## Homo sapiens Uncharacterized protein C8orf88 (C8orf88)

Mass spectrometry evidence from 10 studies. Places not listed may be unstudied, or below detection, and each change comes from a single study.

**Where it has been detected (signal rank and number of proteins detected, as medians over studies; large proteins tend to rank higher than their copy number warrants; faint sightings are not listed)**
- ERα-CALUX cells	rank 3100 of 4700 (1 study)
- Merkel cell carcinoma xenograft tumor (Homo sapiens with Mus musculus)	rank 6200 of 11000 (1 study)

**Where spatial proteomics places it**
- nucleus	U2OS cells

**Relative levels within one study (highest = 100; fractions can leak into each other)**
- BE-13 cells 100, HPB-ALL cells 82, RPMI-8402 cells 72, SEM cells 69, down to CCRF-HSB-2 cells 16

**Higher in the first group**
- Ngn2-induced neurons (18 days) vs hiPSCs — human hiPSC-derived Ngn2-induced neurons vs human hiPSCs — 7.2x (n=2)

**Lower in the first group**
- Torin vs DMSO — cultured human cells (FamC set) — 1.5x (n=4)
- DMAG-17 (3 days) vs untreated — proliferative early-passage human IMR90 lung fibroblasts — quantified only in untreated (n=3)
- serum starvation (0.01% FBS, 1 day) vs complete medium — proliferative early-passage human IMR90 lung fibroblasts — quantified only in untreated (n=3)
- day 3 of neuronal differentiation vs undifferentiated iPSCs — human KOLF2.1J iPSCs differentiated into neurons in culture — 1.5x (n=5)
- day 7 of neuronal differentiation vs undifferentiated iPSCs — human KOLF2.1J iPSCs differentiated into neurons in culture — 2.6x (n=5)
- day 14 of neuronal differentiation vs undifferentiated iPSCs — human KOLF2.1J iPSCs differentiated into neurons in culture — 5.2x (n=5)
- day 21 of neuronal differentiation vs undifferentiated iPSCs — human KOLF2.1J iPSCs differentiated into neurons in culture — 7.3x (n=5)
- day 28 of neuronal differentiation vs undifferentiated iPSCs — human KOLF2.1J iPSCs differentiated into neurons in culture — 3x (n=5)

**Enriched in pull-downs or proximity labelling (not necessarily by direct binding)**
- 5' cap ssRNA vs 5' hydroxyl ssRNA — nucleic acid affinity pull-downs from lysates of human THP-1 cells — quantified only in ssRNA-CAP (n=3)
- 5' cap0 ssRNA vs 5' hydroxyl ssRNA — nucleic acid affinity pull-downs from lysates of human THP-1 cells — quantified only in ssRNA-CAP0 (n=3)
- 5' cap1 ssRNA vs 5' hydroxyl ssRNA — nucleic acid affinity pull-downs from lysates of human THP-1 cells — quantified only in ssRNA-CAP1 (n=3)
- 5' cap0 dsRNA vs 5' hydroxyl dsRNA — nucleic acid affinity pull-downs from lysates of human THP-1 cells — quantified only in dsRNA-CAP0 (n=4)

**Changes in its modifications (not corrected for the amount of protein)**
- S70 phosphorylation (P0DMB2): orthochromatic stage vs polychromatophilic stage — FACS-sorted erythroid cells from in vitro differentiation of human CD34+ hematopoietic stem and progenitor cells — 2.8x lower (n=4)